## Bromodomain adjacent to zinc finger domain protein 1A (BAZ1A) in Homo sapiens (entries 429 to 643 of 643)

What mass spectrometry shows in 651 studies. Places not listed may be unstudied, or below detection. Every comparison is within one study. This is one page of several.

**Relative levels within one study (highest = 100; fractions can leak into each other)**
- RKO cells 100, HT-29 cells 39, induced pluripotent stem cells 33
- BV-173 cells cell surface 100, RS4;11 cells cell surface 70, BEL-1 cells cell surface 60, KOPN-8 cells cell surface 56, down to SUP-B15 cells cell surface 30
- OCI-AML2 cells 100, OCI-AML3 cells 96, MM6 cells 96, THP-1 cells 90, down to PLB-985 cells 23
- SU.86.86 cells 100, KYSE-270 cells 41, COR-L24 cells 30, TT cells 2
- HEK293T cells 100, HCT116 cells 74, RPE1 cells 50, U2OS cells 47
- SNU-182 cells 100, HuH-6 cells 73, Hep3B cells 51, Huh7 cells 49, down to SNU-387 cells 10
- Jurkat cells 100, MCF7 cells 80, SK-MEL-147 cells 80, NCI-H1975 cells 78, down to NCI-H2030 cells 30
- MIA PaCa-2 cells 100, SW1990 cells 73, PANC-1 cells 61, HPAC cells 44, down to Panc 10.05 cells 7
- MCF7 cells 100, K562 cells 91, A549 cells 65, HEK293 cells 61, down to GAMG cells 18
- SNU-182 cells 100, Huh-6 cells 73, Hep3B cells 51, Huh7 cells 49, down to SNU-387 cells 10
- fractions of neural stem cells: nucleus 100, whole 4, cytosol 4

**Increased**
- human A549 lung epithelial cells carrying an ISG15-promoter Renilla reporter (AIR cells); IFN-beta deltaS13 10x vs mock: 1.6× (n=3)
- primary B cells isolated from human peripheral blood and cultured; EBV infection (2 days) vs uninfected: 2.2× (n=3)
- primary B cells isolated from human peripheral blood and cultured; EBV infection (4 days) vs uninfected: 2.4× (n=3)
- primary B cells isolated from human peripheral blood and cultured; EBV infection (7 days) vs uninfected: 1.8× (n=3)
- primary B cells isolated from human peripheral blood and cultured; EBV infection (14 days) vs uninfected: 1.3× (n=3)
- human blood outgrowth endothelial cells grown in culture; interferon gamma vs untreated: 2× (n=3)
- cultured human brain endothelial cells; interferon gamma vs untreated: 1.7× (n=3)
- surgically resected breast tissue from patients with triple-negative breast cancer; triple-negative breast tumor vs matched adjacent non-tumor tissue: 3.1× (n=9)
- human cerebral organoids derived from stem cells; day 25 vs day 0 of differentiation: 1.6× (n=4)
- cultured human cells; STM METTL3 inhibitor vs DMSO: 1.4× (n=4)
- crude chromatin fraction of human HEK293 cells; heat shock vs control: 3.1× (n=3)
- crude chromatin fraction of human HEK293 cells; heat shock followed by recovery vs control: 2.5× (n=3)
- human HEK293T cells; MLN4924 vs DMSO in complete medium: 1.7× (n=4)
- human HFF-1 foreskin fibroblasts; HCMV infection (48 h) vs mock, in wild-type cells: 2.3× (n=4)
- human HFF-1 foreskin fibroblasts; HCMV infection (72 h) vs mock, in wild-type cells: 3× (n=4)
- human HFF-1 foreskin fibroblasts; HCMV infection (48 h) vs mock, in ZAP knockout cells: 1.7× (n=4)
- human HFF-1 foreskin fibroblasts; HCMV infection (72 h) vs mock, in ZAP knockout cells: 1.8× (n=4)
- human HT-29 colorectal adenocarcinoma cells; 50 µM mitragynine (24 h) vs DMSO vehicle: 1.5× (n=5)
- cultured human umbilical vein endothelial cells; interferon gamma vs untreated: 1.8× (n=3)
- human induced pluripotent stem cells differentiated into keratinocytes in culture; passage 0 vs day 17 of differentiation: 1.5× (n=5)
- human KOLF2.1J iPSCs differentiated into neurons in culture; day 14 of neuronal differentiation vs undifferentiated iPSCs: 2.2× (n=5)
- human KOLF2.1J iPSCs differentiated into neurons in culture; day 21 of neuronal differentiation vs undifferentiated iPSCs: 2.2× (n=5)
- human KOLF2.1J iPSCs differentiated into neurons in culture; day 28 of neuronal differentiation vs undifferentiated iPSCs: 3.8× (n=5)
- human NGN3-inducible iPSC-derived neurons (NGN3m line) differentiated in culture; day 1 vs day 0 of doxycycline-induced NGN3 differentiation: 2.1× (n=3)
- human NGN3-inducible iPSC-derived neurons (NGN3m line) differentiated in culture; day 3 vs day 0 of doxycycline-induced NGN3 differentiation: 1.7× (n=3)
- human NGN3-inducible iPSC-derived neurons (NGN3m line) differentiated in culture; day 5 vs day 0 of doxycycline-induced NGN3 differentiation: 1.9× (n=3)
- human iPSC-derived (KOLF2.1J) neurons differentiated for 21 days; H1N1 (MOI 5, 48 h) vs mock infection: 1.6× (n=3)
- human iPSC-derived (KOLF2.1J) neurons differentiated for 21 days; HSV-1 (MOI 1, 5 days) vs mock infection: 1.7× (n=3)
- human Ff-I01 iPSCs differentiated into hepatocyte-like cells in 2D culture; day 7 of differentiation vs day 0 iPSCs: 1.9× (n=3)
- human Ff-I01 iPSCs differentiated into hepatocyte-like cells in 2D culture; day 9 of differentiation vs day 0 iPSCs: 2× (n=3)
- human Ff-I01 iPSCs differentiated into hepatocyte-like cells in 2D culture; day 11 of differentiation vs day 0 iPSCs: 1.4× (n=3)
- human JeKo-1 mantle cell lymphoma cells with CRISPR activation; CTL019 CAR-T cells (3 days) vs no CAR-T cells, non-targeting control: 1.6× (n=3)
- human K029A melanoma cells; chronic BRAF-inhibitor resistant vs parental, both DMSO-treated: 1.4× (n=3)
- early-stage non-small cell lung cancer tumours; large cell neuroendocrine carcinoma vs adenocarcinoma: 1.5× (n=10)
- IL-2 expanded human MAIT cells isolated from blood and cultured; stimulation (anti-CD3/CD28, IL-12, IL-18, 18 h) vs IL-2 only: 1.8× (n=4)
- human NCI-H1944 lung adenocarcinoma cells; IFN-γ (24 h) vs no IFN-γ, both with negative control siRNA: 1.5× (n=3)
- human NCI-H1944 lung adenocarcinoma cells; IFN-γ (24 h) vs no IFN-γ, both with PTP4A1 siRNA: 1.4× (n=3)
- laser-microdissected cells from formalin-fixed prostate tissue of a patient with signet ring cell carcinoma; signet ring carcinoma cells vs non-cancerous epithelial cells: 2.6× (n=3)
- human induced pluripotent stem cell-derived retinal pigment epithelium monolayers; 12 h after enzymatic dissociation vs undissociated monolayer: 1.8× (n=3)
- human induced pluripotent stem cell-derived retinal pigment epithelium monolayers; 48 h after enzymatic dissociation vs undissociated monolayer: 1.7× (n=3)
- human SKOV3-IP1 ovarian cancer cells; 500 nM decitabine vs untreated: 6.7× (n=3)
- human pluripotent stem cells differentiating into cerebral organoids; 8 days vs 0 min of differentiation: 1.5× (n=4)
- in vitro stimulated primary human T cells; chronic vs acute stimulation at day 6: 3× (n=3)
- in vitro stimulated primary human T cells; chronic vs acute stimulation at day 8: 3.6× (n=3)
- PMA-differentiated human THP-1 macrophages; heat-inactivated MVA (12 h) vs mock-infected (12 h): 1.6× (n=2)
- PMA-differentiated human THP-1 macrophages; LPS + IFNγ (48 h) vs PBS control: 2.4× (n=4)
- human naive pluripotent stem cells differentiated in 2D culture toward trophectoderm; 2% DMSO vs N2B27 medium without DMSO: 1.6×

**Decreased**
- human 1BR3-hTERT immortalized fibroblasts; 6 Gy irradiation (48 h) vs untreated, in PBRM1 knockout cells: 2.1× (n=2)
- human 22Rv1 prostate cancer cells; PeS-9 (4 µM, 48 h) vs DMSO vehicle: 1.9× (n=3)
- human 22Rv1 prostate cancer cells vs human RWPE-1 benign prostate epithelial cells; 22Rv1 prostate cancer cells vs benign RWPE-1 cells, both in MEM: 2× (n=3)
- human A375 melanoma cells; vemurafenib (24 h) vs untreated: 1.6× (n=3)
- human A375 melanoma cells; riboflavin-deficient vs 1 µM riboflavin medium, 144 h: 1.7× (n=5)
- human A375 melanoma cells; CR-1-31-B (10 nM, 36 h) vs DMSO: 1.6× (n=4)
- human A549 lung adenocarcinoma cells pre-treated with interferon alpha; RTCB knockout vs non-targeting control, both pre-treated with interferon alpha: 1.7× (n=4)
- human A549 lung adenocarcinoma cells; dexamethasone (1 µM, 48 h) vs untreated: 1.9× (n=4)
- human A673 Ewing sarcoma cells with doxycycline-inducible EWSR1-FLI1 shRNA; doxycycline-induced EWSR1-FLI1 knockdown vs untreated: 1.6× (n=3)
- chromatin fraction of human BLaER1 cells; 24 h after induction vs uninduced, both DMSO vehicle: 1.7× (n=3)
- human BT-20 breast cancer cells; CD44 siRNA knockdown vs control: 1.4× (n=3)
- human BxPC-3 pancreatic ductal adenocarcinoma cells; RS-35d (20 µM, 24 h) vs DMSO vehicle: 6.5× (n=3)
- 10-week cortical organoids differentiated from human induced pluripotent stem cells vs human induced pluripotent stem cells (UCLiOO017-A-1 line); cortical organoids (IDMA medium) vs undifferentiated iPSCs: quantified only in iPSC (n=3)
- human neural stem cells differentiated in culture for 14 days vs human neural stem cells in culture; 14 days of differentiation (PBS) vs undifferentiated: 2.4× (n=3)
- human DU145 prostate cancer cells; menadione vs untreated: 2.2× (n=4)
- FACS-sorted erythroid cells from in vitro differentiation of human CD34+ hematopoietic stem and progenitor cells; orthochromatic stage vs polychromatophilic stage: 2.1× (n=4)
- human EW-1 Ewing sarcoma cells with doxycycline-inducible EWSR1-FLI1 shRNA; doxycycline-induced EWSR1-FLI1 knockdown vs untreated: 1.7× (n=3)
- human HCC827 lung adenocarcinoma cells; gefitinib-resistant HCC827/GR vs parental HCC827: 1.8× (n=3)
- human HCT116 colorectal cancer cells; miR-497-5p mimic vs negative control mimic: 1.7× (n=3)
- human HEK293 cells; MRPS27 knockout vs wild type: 1.5× (n=4)
- human HEK293 cells; ATP5F1B knockout vs wild type: 1.6× (n=3)
- mitoplasts from human HEK293 cells; ATPAF1, ATPAF2 and FMC1 triple knockout vs wild type: 1.5× (n=2)
- human HEK293T cells; chronic heat stress 39 °C for 1 day vs 37 °C, Hsp90α knockout: 1.5× (n=3)
- human HEK293T cells; chronic heat stress 39 °C for 4 days vs 37 °C, Hsp90α knockout: 1.8× (n=3)
- human HEK293T cells; chronic heat stress 39 °C for 1 day vs 37 °C, Hsp90β knockout: 1.7× (n=3)
- human HEK293T cells; chronic heat stress 39 °C for 4 days vs 37 °C, Hsp90β knockout: 1.8× (n=3)
- human HEK293T cells; cysteine-free medium vs complete medium (24 h): 1.9× (n=4)
- human Hs578T breast cancer cells; CD44 siRNA knockdown vs control: 1.8× (n=3)
- human HT-1080 cells; PSTK knockout vs wild type, both treated with BSO: 1.8× (n=5)
- human HT29 colorectal cancer cells; PHD2 and GSTP1 double knockout vs control: 2.6× (n=3)
- NP-40-insoluble fraction of human IMR90 lung fibroblasts; replicative senescent vs proliferative: 1.7× (n=4)
- NP-40-insoluble fraction of human IMR90 lung fibroblasts; replicative senescent vs proliferative, both ATP-supplemented: 1.8× (n=4)
- NP-40-soluble fraction of human IMR90 lung fibroblasts; replicative senescent vs proliferative, both ATP-supplemented: 1.9× (n=4)
- total lysate of human IMR90 lung fibroblasts; replicative senescent vs proliferative: 1.5× (n=4)
- proliferative early-passage human IMR90 lung fibroblasts; Inflachromene (5 days) vs untreated: 2.8× (n=3)
- proliferative early-passage human IMR90 lung fibroblasts; DMAG-17 (3 days) vs untreated: 2.3× (n=3)
- proliferative early-passage human IMR90 lung fibroblasts; serum starvation (0.01% FBS, 1 day) vs complete medium: 3× (n=3)
- human hiPSC-derived Ngn2-induced neurons vs human hiPSCs; Ngn2-induced neurons (18 days) vs hiPSCs: 2.8× (n=2)
- H9 human embryonic stem cells differentiating into induced neurons by NGN2 induction; day 4 vs day 0 of neuronal differentiation: 1.4× (n=2)
- H9 human embryonic stem cells differentiating into induced neurons by NGN2 induction; day 6 vs day 0 of neuronal differentiation: 1.3× (n=2)
- human iPSC-derived cells carrying doxycycline-inducible NGN2, cultured feeder-free; day 7 of neuronal induction vs undifferentiated iPSCs: 4.4× (n=3)
- human iPSC-derived cells carrying doxycycline-inducible NGN2, cultured feeder-free; day 14 of neuronal induction vs undifferentiated iPSCs: 3.6× (n=3)
- human induced pluripotent stem cells 201B7 vs human dermal fibroblasts HDF1388 in culture; iPSC 201B7 vs parental dermal fibroblasts: 2.6× (n=3)
- human iPSC-derived cardiomyocytes; day 60 vs day 5 of maturation, wild type: 13× (n=3)
- human K562 cells with SNORD127 gene inactivated; PMA vs untreated, in SNORD127-inactivated cells: 2.1× (n=3)
- human K562 cells with SNORD98 gene inactivated; PMA vs untreated, in SNORD98-inactivated cells: 1.8× (n=4)
- human K562 cells with SNORD91A gene inactivated; PMA vs untreated, in SNORD91A-inactivated cells: 1.6× (n=4)
- NP-40-soluble proteins of human K562 cells; heat shock (0 h recovery) vs mock shock: 2.5× (n=3)
- NP-40-soluble proteins of human K562 cells; heat shock (1 h recovery) vs mock shock: 2.3× (n=3)
- NP-40-soluble proteins of human K562 cells; heat shock (2 h recovery) vs mock shock: 2× (n=3)
- NP-40-soluble proteins of human K562 cells; heat shock (3 h recovery) vs mock shock: 2.1× (n=3)
- immortalized human KM155C25 skeletal muscle satellite cells; differentiation day 1 (24 h) vs proliferating myoblasts (day -1): 1.4× (n=3)
- immortalized human KM155C25 skeletal muscle satellite cells; differentiation day 2 (48 h) vs proliferating myoblasts (day -1): 1.6× (n=3)
- immortalized human KM155C25 skeletal muscle satellite cells; differentiation day 3 (72 h) vs proliferating myoblasts (day -1): 1.8× (n=3)
- immortalized human KM155C25 skeletal muscle satellite cells; differentiation day 4 (96 h) vs proliferating myoblasts (day -1): 1.9× (n=3)
- human LNCaP prostate cancer cells vs human RWPE-1 benign prostate epithelial cells; LNCaP prostate cancer cells vs benign RWPE-1 cells, both in MEM: 2.1× (n=3)
- human LNCaP cells grown in charcoal-stripped serum medium; 10 nM R1881 vs ethanol vehicle: 1.8× (n=3)
- human LNCaP cells; compound T (48 h) vs DMSO: 1.7× (n=3)
- human LUHMES cells differentiated towards neurons in culture; day 15 of differentiation vs day 0, wild type: 4.5× (n=3)
- human MCF7 breast cancer cells; STARD7 shRNA knockdown vs control shRNA: 1.6× (n=3)
- human MDA-MB-231 breast cancer cells; CD44 siRNA knockdown vs control: 1.9× (n=3)
- human MDA-MB-231 breast cancer cells; palbociclib (7 days) vs DMSO, in serum-containing medium: 2.3× (n=2)
- human MDA-MB-231 breast cancer cells; palbociclib (7 days) vs DMSO, serum-free medium for the last 24 h: 2.2× (n=3)
- human MDA-MB-231 triple-negative breast cancer cells; radioresistant vs parental (radiosensitive): 1.9× (n=3)
- human MDA-MB-468 breast cancer cells; CD44 siRNA knockdown vs control: 1.6× (n=3)
- human mesenchymal stem cells during induced adipogenic differentiation; day 2 vs day 0 of adipogenic induction, no inhibitor: 2× (n=3)
- human MOLM-14 acute myeloid leukemia cells; 100 nM crenolanib vs DMSO control: 1.5× (n=3)
- human MOLM-14 acute myeloid leukemia cells; crenolanib plus HPI-1 combination vs DMSO control: 1.5× (n=3)
- human OCI-Ly18 diffuse large B cell lymphoma cells; DOT1L inhibitor plus EZH2 inhibitor vs DMSO: 1.5× (n=4)
- human PANC-1 pancreatic cancer cells; RMC-7977 (24 h) vs DMSO: 1.6× (n=3)
- human PANC-1 pancreatic cancer cells; RMC-7977 (168 h) vs DMSO: 2.4× (n=3)
- pancreatic cells differentiated in vitro from human embryonic stem cell line HUES8; day 59 duct-like organoids vs day 13 pancreatic progenitors: 1.6× (n=3)
- human PC-3 prostate cancer cells; long-term zinc treatment vs untreated: 2.7× (n=3)
- human PC3 prostate cancer cells vs human RWPE-1 benign prostate epithelial cells; PC3 prostate cancer cells vs benign RWPE-1 cells, both in MEM: 2.1× (n=3)
- human PC3 cells; compound T (48 h) vs DMSO: 2× (n=3)
- human ReNcell neural stem cells differentiated into neurons; day 3 vs day 0 of neuronal induction, 2D culture: 3× (n=2)
- human ReNcell neural stem cells differentiated into neurons; day 8 vs day 0 of neuronal induction, 2D culture: 3.9× (n=2)
- human ReNcell neural stem cells differentiated into neurons; day 18 vs day 0 of neuronal induction, 2D culture: 4.2× (n=2)
- human ReNcell neural stem cells differentiated into neurons; day 3 vs day 0 of neuronal induction, 3D culture: 2.3× (n=2); this study has 2 more such comparisons
- human SH-SY5Y neuroblastoma cells; retinoic acid (7 days) vs vehicle: quantified only in vehicle 7 d (n=3)
- human SH-SY5Y neuroblastoma cells; differentiated vs undifferentiated, wild type: 2.5× (n=3)
- human SH-SY5Y neuroblastoma cells; FT671 vs DMSO, undifferentiated: 1.8× (n=3)
- human SH-SY5Y neuroblastoma cells; differentiation for 10 days vs undifferentiated, wild type: 2.7× (n=3)
- patient-derived SU-DIPGXIII diffuse midline glioma cells; FB23-2 (8 µM, 24 h) vs DMSO: 1.5× (n=3)
- human SUM159 breast cancer cells; MZ1-resistant vs parental: 1.9× (n=4)
- human SW1222 colorectal cancer cells; hypoxia vs normoxia, both at pH 6.4: 1.9× (n=3)
- intact dorsal forebrain-enriched telencephalic organoids grown from human H9 embryonic stem cells; day 60 vs day 40: 1.3× (n=3)
- PMA-differentiated human THP-1 macrophages vs human THP-1 cells; PMA-differentiated M0 macrophages vs undifferentiated THP-1 monocytes: 2.8× (n=3)
- human WaGa Merkel cell carcinoma cells; TA shRNA knockdown vs no knockdown, both with doxycycline for 9 days: 1.6× (n=3)
- human WaGa Merkel cell carcinoma cells; TA shRNA knockdown vs wild type (10 days): 2.6× (n=3)
- human WERI-RB1 retinoblastoma cells; etoposide-resistant WERI-ETOR vs parental WERI-RB1: 2.3× (n=5)
- human WI-38 fibroblast cells; aging vs control: 3.7×

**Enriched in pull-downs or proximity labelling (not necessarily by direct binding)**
- streptavidin pull-downs of biotinylated proteins from human cells expressing APEX constructs; APEX-KCNK3 pull-down vs YFP or empty-vector control: quantified only in APEX-KCNK3 (n=3)
- anti-HA pull-downs from formaldehyde-crosslinked human HAP1 cells; SRBD1-HA pull-down vs parental cells without HA tag: 4.4× (n=4)
- streptavidin pull-downs from human HEK293 cells; EHMT2-BirA*Flag pull-down vs BirA*Flag alone: 4.8× (n=3)
- GFP-Trap pull-downs from nuclear-enriched extracts of human HEK293 Flp-In T-REx cells; eGFP-FAN1 pull-down vs parental cells without GFP-FAN1: 7.7× (n=4)
- anti-Flag pull-downs from human HEK293 cells stably expressing Flag vector or Flag-GNL3; Flag-GNL3 pull-down vs Flag vector control pull-down: quantified only in Flag-GNL3 (n=3)
- streptavidin pull-downs of biotinylated proteins from human HEK293T cells; N-terminal BirA-PAX3-FOXO1 proximity labelling vs BirA alone: 17× (n=4)
- streptavidin pull-downs of biotinylated proteins from human HEK293T cells; C-terminal BirA-PAX3-FOXO1 proximity labelling vs BirA alone: 12× (n=4)
- human 293T cells; organic solvent extraction of cross-linked nucleic acid-protein complexes vs total cell lysate: 3.7× (n=3)
- streptavidin pull-downs from human 293T cells expressing TurboID; TurboID-FOXN4 pull-down vs TurboID alone: 11× (n=3)
- streptavidin pull-downs of biotinylated proteins from human HEK293T cells expressing miniTurbo fusions; MAFG miniTurbo pull-down (DMSO) vs NLS-miniTurbo control: quantified only in MAFG DMSO (n=2)
- native mononucleosome chromatin immunoprecipitates from human HEK293T cells; VPS72 antibody IP vs GFP antibody IP: quantified only in VPS72 IP (n=2)
- RIME pull-downs from human MCF-7 cells; TRIM24 pull-down vs IgG: 3.1× (n=4)
- anti-EVI1 immunoprecipitates from nuclear lysates of human MUTZ3 cells vs IgG control immunoprecipitates from nuclear lysates of human MUTZ3 cells; EVI1 IP vs IgG IP, in 4x PLASS control cells: quantified only in EVI1 IP PLASS (n=3)
- human NCI-H69 small cell lung cancer cells; EZH2 ProtA-TurboID vs IgG control, after DMSO: 2.5× (n=3)
- pull-downs from nuclear and chromatin lysates of human THP-1 cells; CDK11 pull-down vs rabbit IgG, DMSO-treated cells: quantified only in CDK11 DMSO (n=3)
- pull-downs from nuclear and chromatin lysates of human THP-1 cells; CDK11 pull-down vs rabbit IgG, OTS964-treated cells: quantified only in CDK11 OTS964 (n=3)
- anti-GFP pull-downs from human U2OS cells; GFP-TPX2 pull-down vs GFP alone: quantified only in GFP-TPX2 (n=3)
- streptavidin pull-downs after antibody-targeted ProtA-Turbo biotinylation in human U937 cells; H3K9me3-targeted ProtA-Turbo vs IgG-targeted control: 5.3× (n=3)
- anti-ARID1A co-immunoprecipitations from human UROtsa urothelial cells; ARID1A antibody pull-down vs IgG control: 4.2× (n=3)

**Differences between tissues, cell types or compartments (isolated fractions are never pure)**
- Homo sapiens CD4+ T cells; nucleus vs cytosol, resting cells: 12× higher (n=3)
- Homo sapiens cultured cells; nucleus vs cytoplasm in mock-infected cells: 180× higher (n=4)
- Homo sapiens; fibroblasts vs iPSCs: 1.4× lower (n=3)
- Homo sapiens foreskin fibroblasts; nuclear vs cytoplasmic fraction, mock-infected: 3.6× higher (n=3)
- Homo sapiens HEK293F cells; nuclear fraction vs cytoplasmic fraction: 9.8× higher (n=4)
- Homo sapiens; hiPS cells vs HEK293 cells, both carrying inducible KRAB-dCas9: 2.5× lower (n=3)
- Homo sapiens; low-density vs normal-density neutrophils, both from G-CSF-treated donors: 4× higher (n=6)
- human neural stem cells; nucleus vs whole cell input: 16× higher (n=4)
- human neural stem cells; nucleus vs cytosol: 24× higher (n=4)
- Homo sapiens; hSYN1::dTomato+ neurons vs SOX2::EGFP+ progenitors at day 40: 1.9× lower (n=3)
- Homo sapiens; hSYN1::dTomato+ neurons vs SOX2::EGFP+ progenitors at day 60: 1.8× lower (n=3)
- Homo sapiens; hSYN1::dTomato+ neurons vs SOX2::EGFP+ progenitors at day 90: 1.7× lower (n=3)
- Homo sapiens; hSYN1::dTomato+ neurons vs SOX2::EGFP+ progenitors at day 120: 1.8× lower (n=3)
- Homo sapiens; RKO cells vs iPSCs: 3× higher (n=3)
- Homo sapiens; skull vs pelvis: 1.6× lower (n=15)

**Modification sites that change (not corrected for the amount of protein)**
- K1310 acetylation (Q9NRL2): human HAP1 cells; MS-275 (3 µM, 24 h) vs untreated: 1.9× higher (n=3)
- K1552 acetylation (Q9NRL2): human HAP1 cells; MS-275 (3 µM, 24 h) vs untreated: 2× higher (n=3)
- S1281 phosphorylation (Q9NRL2): human RPE1 epithelial cells; DYRK1B-SFB overexpression (doxycycline, 36 h) vs DYRK1B control line: 1.3× higher (n=2)
- S1339 phosphorylation (Q9NRL2): human BT-474 cells; 10% serum (10 min) vs untreated: 37× higher (n=4)
- S1339 phosphorylation (Q9NRL2): human cardiac myocytes (HCM) in culture; 10% serum (10 min) vs untreated: 43× higher (n=4)
- S1339 phosphorylation (Q9NRL2): human DLD-1 cells; 10% serum (10 min) vs untreated: 59× higher (n=4)
- S1339 phosphorylation (Q9NRL2): human HaCaT cells; 10% serum (10 min) vs untreated: 210× higher (n=4)
- S1339 phosphorylation (Q9NRL2): human MIA PaCa-2 cells; 10% serum (10 min) vs untreated: 3.7× higher (n=4)
- S1339 phosphorylation (Q9NRL2): human ML-1 cells; 10% serum (10 min) vs untreated: 15× higher (n=4)
- S1353 phosphorylation (Q9NRL2): human HaCaT cells; 10% serum (10 min) vs untreated: 1.9× lower (n=4)
- S1363 phosphorylation (Q9NRL2): human BT-474 cells; 10% serum (10 min) vs untreated: 1.9× higher (n=4)
- S1363 phosphorylation (Q9NRL2): human retinal pigment epithelial cells; okadaic acid vs untreated: 1.6× higher (n=3)
- S1402 phosphorylation (Q9NRL2): human OVCAR5 ovarian cancer cells; cisplatin for 24 h vs untreated, V5 control cells: 1.7× lower (n=4)
- S1402 phosphorylation (Q9NRL2): human pancreatic ductal adenocarcinoma cells; copanlisib plus subasumstat (24 h) vs vehicle control (24 h): 1.8× lower (n=3)
- S1413 phosphorylation (Q9NRL2): FACS-sorted erythroid cells from in vitro differentiation of human CD34+ hematopoietic stem and progenitor cells; orthochromatic stage vs polychromatophilic stage: 1.9× lower (n=4)
- S1413 phosphorylation (Q9NRL2): human Jurkat T cells; activation for 6 h vs unstimulated: 1.5× higher (n=3)
- S1413 phosphorylation (Q9NRL2): human pluripotent stem cells differentiating into cerebral organoids; 4 days vs 0 min of differentiation: 1.4× higher (n=4)
- S1413 phosphorylation (Q9NRL2): human pluripotent stem cells differentiating into cerebral organoids; 8 days vs 0 min of differentiation: 1.7× higher (n=4)
- S1413 phosphorylation (Q9NRL2): orthotopic xenograft tumours of human HPAF-II pancreatic cancer cells in NSG mice; ETC-159 (56 h) vs vehicle: 3× lower (n=5)
- S1417 phosphorylation (Q9NRL2): FACS-sorted erythroid cells from in vitro differentiation of human CD34+ hematopoietic stem and progenitor cells; orthochromatic stage vs polychromatophilic stage: 2.6× lower (n=4)
- S1417 phosphorylation (Q9NRL2): human foreskin fibroblast HFF-1 cells; monkeypox virus infection (24 h) vs mock: 2.3× higher (n=5)
- S1417 phosphorylation (Q9NRL2): human retinal pigment epithelial cells; USP7 inhibitor (4 h) vs untreated: 1.3× higher (n=2)
- S702 phosphorylation (Q9NRL2): human pancreatic ductal adenocarcinoma cells; copanlisib plus subasumstat (24 h) vs vehicle control (24 h): 2× lower (n=3)
- T1547 phosphorylation (Q9NRL2): human cardiac myocytes (HCM) in culture; 10% serum (10 min) vs untreated: 43× higher (n=4)
- T731 phosphorylation (Q9NRL2): human Jurkat T cells; activation for 15 min vs unstimulated: 6× higher (n=3)
- T731 phosphorylation (Q9NRL2): human Jurkat T cells; activation for 6 h vs unstimulated: 4.7× higher (n=3)
- T731 phosphorylation (Q9NRL2): human Jurkat T cells; activation for 18 h vs unstimulated: 5.8× higher (n=3)
- T731 phosphorylation (Q9NRL2): human pluripotent stem cells differentiating into cerebral organoids; 4 days vs 0 min of differentiation: 1.6× higher (n=4)
- T731 phosphorylation (Q9NRL2): human pluripotent stem cells differentiating into cerebral organoids; 8 days vs 0 min of differentiation: 2.4× higher (n=4)
- T731 phosphorylation (Q9NRL2): human SW837 colorectal cancer cells; MRTX1257 (72 h) vs DMSO: 1.4× lower (n=4)
- T731 phosphorylation (Q9NRL2): human U251 glioblastoma cells; 10 µM L41 (72 h) vs untreated: 1.6× lower (n=4)